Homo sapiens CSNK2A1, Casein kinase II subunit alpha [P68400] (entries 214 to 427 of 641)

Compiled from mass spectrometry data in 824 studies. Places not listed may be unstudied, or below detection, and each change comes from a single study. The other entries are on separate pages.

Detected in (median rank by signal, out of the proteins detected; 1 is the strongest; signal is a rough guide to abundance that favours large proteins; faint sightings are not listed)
- temporal cortex  no. 970 of 4800 (2 studies, 680 to 1300)
- CD4+CCR6+ T cells  no. 990 of 5000 (1 study)
- LGG275 astrocytoma cells  no. 1000 of 5300 (1 study)
- Kasumi-1 cells  no. 930 of 4300 (2 studies, 660 to 1200)
- H4 neuroglioma cells  no. 830 of 3500 (1 study)
- LPS141 cells  no. 1200 of 6600 (1 study)
- DKFZ-BT66 cells  no. 1100 of 5700 (1 study)
- HFFF-TERT fibroblasts (Homo sapiens with Human betaherpesvirus 5)  no. 1200 of 7000 (2 studies, 1100 to 1300)
- aortic endothelial cells  no. 1300 of 8600 (1 study)
- PC-3 cells  no. 1000 of 5200 (6 studies, 730 to 1300)
- cardiac fibroblasts  no. 900 of 3900 (1 study)
- 1BR3-hTERT cells  no. 1200 of 7400 (1 study)
- iPS cells  no. 840 of 3400 (5 studies, 640 to 930)
- cardiac microtissue  no. 830 of 3300 (1 study)
- skin organoid epidermis  no. 1200 of 7100 (1 study)
- embryonic stem cells  no. 1200 of 6200 (2 studies, 730 to 1600)
- HUVEC  no. 1200 of 6500 (5 studies, 590 to 3100)
- SK-MEL-2 cells  no. 1200 of 6600 (1 study)
- T cells  no. 1000 of 4800 (4 studies, 910 to 1100)
- retina  no. 930 of 4100 (2 studies, 740 to 1100)
- MDA-MB-468 cells  no. 1200 of 6700 (3 studies, 900 to 1600)
- pancreatic duct-like organoids  no. 1100 of 5200 (2 studies, 1000 to 1100)
- substantia nigra  no. 1000 of 4800 (3 studies, 660 to 1100)
- differentiated neurons  no. 830 of 3200 (1 study)
- Caco-2 cells (Homo sapiens with Severe acute respiratory syndrome coronavirus 2)  no. 1100 of 5200 (3 studies, 610 to 1600)
- keratinocytes  no. 980 of 4400 (2 studies, 870 to 1100)
- MEG-01 cells  no. 1300 of 7300 (2 studies, 860 to 1700)
- K562 cells  no. 1200 of 6200 (19 studies, middle half 860 to 1700)
- AMO-1 cells  no. 1100 of 5300 (1 study)
- MAST109 cells  no. 1400 of 8700 (1 study)
- adrenal gland  no. 1200 of 6300 (3 studies, 840 to 1800)
- liver endothelial cells  no. 1400 of 8400 (1 study)
- dermal microvascular endothelial cells  no. 1200 of 6700 (2 studies, 820 to 1600)
- NCI-H2030 cells  no. 1200 of 6200 (1 study)
- KBM-7 cells  no. 1300 of 7500 (1 study)
- BT-549 cells  no. 1200 of 5900 (4 studies, 460 to 2500)
- A2780 cells  no. 1200 of 6100 (4 studies, 980 to 1400)
- MCF-7 cells  no. 1000 of 4600 (23 studies, middle half 650 to 1400)
- Ishikawa cells  no. 1300 of 6800 (1 study)
- cortical plate  no. 780 of 2600 (1 study)
- ovarian tumor  no. 1500 of 8900 (1 study)
- induced hepatocytes  no. 1200 of 5900 (1 study)
- iPSC-derived neural cells  no. 1400 of 8300 (1 study)
- OMM2.3 cells  no. 880 of 3300 (1 study)
- SK-MEL-147 cells  no. 1400 of 8000 (1 study)
- CD4+ T cells  no. 1400 of 7700 (3 studies, 810 to 1400)
- H441 cells  no. 1400 of 7700 (2 studies, 1100 to 1600)
- AGS cells  no. 1100 of 5300 (3 studies, 980 to 1200)
- leukemic stem/progenitor cells  no. 1400 of 7800 (1 study)
- ES-2 cells  no. 1100 of 4800 (1 study)
- Mast97 cells  no. 1500 of 8700 (1 study)
- pheochromocytoma cells  no. 940 of 3600 (1 study)
- frontal cortex  no. 950 of 3700 (5 studies, 730 to 1300)
- astrocytes (Homo sapiens with Severe acute respiratory syndrome coronavirus 2)  no. 1200 of 5600 (1 study)
- rectal cancer  no. 990 of 4000 (1 study)
- MFM223 and MDA-MB-231 cells  no. 1300 of 6900 (1 study)
- pelvis  no. 1200 of 5400 (1 study)
- Huh1 cells  no. 1200 of 5900 (2 studies, 910 to 1500)
- neural stem cells  no. 1400 of 8400 (2 studies, 1200 to 1700)
- A431 cells  no. 1400 of 8000 (2 studies, 1100 to 1700)
- iPSC-derived midbrain progenitor cells  no. 1300 of 6700 (1 study)
- mammary xenograft tumor (Homo sapiens with Mus musculus)  no. 1400 of 8100 (1 study)
- osteoblasts  no. 1300 of 7100 (1 study)
- mature monocyte-derived dendritic cells  no. 1000 of 3800 (1 study)
- MCF10A cells  no. 1300 of 6000 (8 studies, middle half 1000 to 1500)
- ABC-1 cells  no. 940 of 3300 (1 study)
- DKFZ-BT40 cells  no. 1200 of 5600 (1 study)
- colon organoids  no. 1400 of 7500 (1 study)
- pericytes  no. 1300 of 6500 (1 study)
- H1688 cells  no. 770 of 2200 (1 study)
- colorectal cancer organoids  no. 1300 of 6200 (3 studies, 1000 to 1500)
- middle temporal gyrus  no. 940 of 3200 (1 study)
- LM2 cells  no. 1400 of 7400 (1 study)
- OVCAR-8 cells  no. 1300 of 6000 (1 study)
- astrocytes (Homo sapiens with Human immunodeficiency virus 1 with Severe acute respiratory syndrome coronavirus 2)  no. 1200 of 5600 (1 study)
- brain organoids (Homo sapiens with Oropouche virus)  no. 1200 of 5200 (1 study)
- Tig120 fibroblasts  no. 980 of 3500 (1 study)
- VL-17A cells  no. 1300 of 6100 (1 study)
- olfactory bulb  no. 970 of 3300 (1 study)
- BT40 cells  no. 1100 of 4600 (1 study)
- cerebral organoids  no. 1400 of 6800 (3 studies, 380 to 1600)
- Hs 578T cells  no. 1300 of 5600 (2 studies, 580 to 1900)
- stem cell-derived cardiomyocyte aggregates  no. 1100 of 4000 (1 study)
- BJ-5ta cells  no. 1400 of 6400 (1 study)
- MM.1S cells  no. 1200 of 5400 (3 studies, 1100 to 1800)
- monocyte-derived mature dendritic cells (Homo sapiens with Human alphaherpesvirus 2)  no. 1100 of 3900 (1 study)
- BeWo b30 cells  no. 1100 of 4000 (1 study)
- LNCaP cells  no. 1200 of 5000 (6 studies, 900 to 1700)
- sensorimotor cortex  no. 970 of 3200 (1 study)
- urinary bladder  no. 1200 of 4600 (1 study)
- mature monocyte-derived dendritic cells (Homo sapiens with human herpesvirus 2)  no. 1100 of 3800 (1 study)
- RT-112 cells  no. 880 of 2600 (1 study)
- SUM159PT cells  no. 1400 of 6400 (2 studies, 1000 to 1700)
- pelvis bone marrow  no. 1300 of 5500 (1 study)
- coronary artery smooth muscle cells  no. 1000 of 3600 (2 studies, 930 to 1200)
- lymphoblastoid cells  no. 1000 of 3600 (2 studies, 710 to 1400)
- prostate  no. 1200 of 4700 (2 studies, 1100 to 1200)
- 2-cell embryo  no. 1400 of 6100 (1 study)
- articular chondrocytes  no. 1500 of 7200 (1 study)
- Calu-3 cells (Homo sapiens with Severe acute respiratory syndrome coronavirus 2)  no. 1500 of 7400 (4 studies, 1200 to 3500)
- proximal tubular epithelial cells  no. 1400 of 6400 (1 study)
- mobilized peripheral blood CD34+ cells  no. 1600 of 8300 (1 study)
- iPSC-derived microglia  no. 1400 of 6500 (3 studies, 630 to 1500)
- neuroepithelial stem cells  no. 990 of 3200 (1 study)
- white matter  no. 1300 of 5200 (2 studies, 840 to 1700)
- NCI-H1975 cells  no. 1600 of 7900 (1 study)
- 3D bone model  no. 1000 of 3300 (1 study)
- myotubes  no. 1200 of 4800 (1 study)
- prostate tumor xenograft  no. 680 of 1500 (1 study)
- KCNR cells  no. 1600 of 8700 (1 study)
- brain microvascular endothelial cells  no. 1200 of 4900 (5 studies, 1000 to 1400)
- stem cell-derived islets  no. 1200 of 4700 (1 study)
- THP-1 macrophages (Homo sapiens with Vaccinia virus)  no. 1500 of 7200 (1 study)
- RERF-LC-KJ cells  no. 1000 of 3300 (1 study)
- EA.hy926 cells  no. 1600 of 7900 (2 studies, 1200 to 2000)
- Burkitt lymphoma tumor  no. 1200 of 4900 (1 study)
- vertebra  no. 1400 of 5700 (1 study)
- OKF6/TERT1 cells  no. 1200 of 4100 (1 study)
- platelets  no. 1100 of 3500 (3 studies, 1000 to 2400)
- Caki-1 cells  no. 850 of 2200 (1 study)
- mature monocyte-derived dendritic cells (Homo sapiens with human herpesvirus 1)  no. 1100 of 3800 (1 study)
- ventricular zone  no. 930 of 2600 (1 study)
- ARPE-19 cells  no. 1500 of 6600 (2 studies, 1400 to 1600)
- WM-266-4 cells  no. 920 of 2500 (1 study)
- breast tumor  no. 1300 of 4900 (3 studies, 1000 to 1500)
- N/TERT-1 keratinocytes  no. 1600 of 6900 (1 study)
- melanoma  no. 1600 of 7300 (3 studies, 920 to 2000)
- monocyte-derived mature dendritic cells (Homo sapiens with Human alphaherpesvirus 1)  no. 1200 of 3900 (1 study)
- HD-MB03 cells  no. 1200 of 4300 (2 studies, 1100 to 1300)
- head and neck squamous cell carcinoma tumor  no. 1800 of 9200 (1 study)
- Caco-2 cells  no. 1500 of 6000 (4 studies, 680 to 2000)
- IGROV1 cells  no. 1400 of 5200 (1 study)
- monocyte-derived mature dendritic cells  no. 1200 of 3900 (1 study)
- olfactory mucosa  no. 1100 of 3300 (1 study)
- SNU-387 cells  no. 1500 of 6300 (2 studies, 1300 to 1700)
- left ventricle  no. 1400 of 5000 (5 studies, 790 to 2300)
- interventricular septum  no. 1400 of 5400 (1 study)
- astrocytes  no. 1200 of 4000 (3 studies, 1200 to 1300)
- U-87 MG cells  no. 1400 of 5400 (2 studies, 1100 to 1700)
- pancreas  no. 1200 of 3600 (6 studies, 880 to 1300)
- right atrium  no. 1400 of 5200 (2 studies, 1400 to 1500)
- UMRC-2 cells  no. 960 of 2400 (1 study)
- endothelial colony forming cells  no. 1800 of 8300 (1 study)
- OVSAHO cells  no. 1400 of 5000 (1 study)
- anterior lens capsule  no. 1500 of 5500 (1 study)
- CD4+ CAR-T cells  no. 1400 of 5100 (1 study)
- fibroblasts  no. 1700 of 7300 (3 studies, 1300 to 1900)
- BLM cells  no. 1800 of 7700 (1 study)
- HaCaT cells  no. 1800 of 7700 (2 studies, 720 to 2900)
- pancreatic islets  no. 1600 of 5800 (2 studies, 930 to 2200)
- dental pulp  no. 600 of 870 (1 study)
- AML cells  no. 1600 of 5700 (3 studies, 1200 to 1600)
- MCF7 and T47D cells  no. 1800 of 7400 (1 study)
- NIH:OVCAR-3 cells  no. 1500 of 4900 (1 study)
- lung tumor  no. 1700 of 6800 (2 studies, 1700 to 1800)
- dermal fibroblasts  no. 1600 of 5900 (5 studies, 830 to 2900)
- blood platelets  no. 1200 of 3200 (3 studies, 1100 to 1400)
- fibroblasts (Homo sapiens with Murine respirovirus)  no. 1800 of 7300 (1 study)
- cartilage chondrocytes  no. 1200 of 3100 (1 study)
- kidney organoids  no. 1300 of 3500 (1 study)
- pericytes (Homo sapiens with Human immunodeficiency virus 1 with Severe acute respiratory syndrome coronavirus 2)  no. 1700 of 6500 (1 study)
- HFFF-TERT fibroblasts (Homo sapiens with Vaccinia virus)  no. 1800 of 6900 (2 studies, 1300 to 2300)
- kidney  no. 1300 of 3900 (3 studies, 930 to 1700)
- tumor-associated macrophages  no. 1500 of 4700 (2 studies, 1300 to 1600)
- medulla oblongata  no. 1200 of 2900 (1 study)
- MDA-MB-231-LM2 cells  no. 1600 of 5600 (1 study)
- BJ fibroblasts  no. 1100 of 2500 (1 study)
- cardiac organoids  no. 1200 of 3400 (1 study)
- glomerulus  no. 930 of 1900 (1 study)
- stratum corneum  no. 1300 of 3500 (1 study)
- granulosa cells  no. 1600 of 5700 (1 study)
- hippocampus  no. 1400 of 4200 (3 studies, 600 to 1900)
- germinal vesicle oocytes  no. 1700 of 6000 (1 study)
- HFFF-TERT fibroblasts  no. 1800 of 6900 (2 studies, 1300 to 2400)
- pericytes (Homo sapiens with Severe acute respiratory syndrome coronavirus 2)  no. 1800 of 6500 (1 study)
- THP-1 macrophages  no. 1600 of 5500 (5 studies, 1300 to 1700)
- HCT-15 cells  no. 1700 of 5900 (2 studies, 990 to 2400)
- vertebra bone marrow  no. 1600 of 5400 (1 study)
- left atrium  no. 1600 of 5300 (1 study)
- prefrontal cortex  no. 2000 of 8500 (1 study)
- K029A cells  no. 1800 of 6600 (1 study)
- hepatic progenitor cells  no. 1300 of 3400 (1 study)
- bile duct  no. 1500 of 4600 (1 study)
- colon goblet cells  no. 1800 of 6800 (1 study)
- NCI-H660 cells  no. 2200 of 9500 (1 study)
- HFFF2 cells (Homo sapiens with Human betaherpesvirus 5)  no. 1900 of 6800 (1 study)
- skeletal muscle fibers  no. 950 of 1800 (2 studies, 900 to 1000)
- hESC-derived organoids  no. 1900 of 7200 (1 study)
- SiHa cells  no. 860 of 1400 (1 study)
- low-grade serous ovarian carcinoma cell lines  no. 1700 of 5500 (1 study)
- olfactory neuroepithelial cells  no. 1200 of 2900 (1 study)
- umbilical vein endothelial cells  no. 1700 of 5900 (3 studies, 980 to 2800)
- blood neutrophils  no. 1400 of 3900 (8 studies, middle half 1400 to 1500)
- SW1710 cells  no. 1100 of 2500 (1 study)
- intermediate monocytes  no. 1500 of 4100 (1 study)
- THP-1 cells  no. 1700 of 5400 (10 studies, middle half 1400 to 1800)
- LX-2 cells  no. 2000 of 7300 (2 studies, 1100 to 2800)
- primary hepatocytes  no. 1700 of 5400 (2 studies)
- differentiated neural progenitor cells  no. 1800 of 5900 (1 study)
- BT-20 cells  no. 2100 of 8100 (1 study)
- epidermal keratinocytes  no. 1400 of 3400 (2 studies, 1100 to 1600)
- WI-38 cells  no. 1200 of 2500 (1 study)
- transplanted colon organoids  no. 1600 of 4700 (1 study)
- placental villi  no. 1300 of 3200 (1 study)
- nasal mucosa  no. 1500 of 4000 (1 study)
- left ventricle myocardium  no. 1300 of 2800 (1 study)
- KURAMOCHI cells  no. 1700 of 5100 (1 study)
- esophagus  no. 1600 of 4700 (2 studies, 1500 to 1800)
- pancreatic stroma  no. 1800 of 5300 (1 study)
- lung microvascular endothelial cells  no. 1600 of 4600 (1 study)
- HFF cells infected with parasites (Toxoplasma gondii with Homo sapiens)  no. 1500 of 4000 (1 study)
- A673 cells  no. 1900 of 5900 (2 studies, 1100 to 2600)
- ovarian carcinoma  no. 1600 of 4400 (1 study)
- ovarian clear cell carcinoma cells  no. 1900 of 6100 (1 study)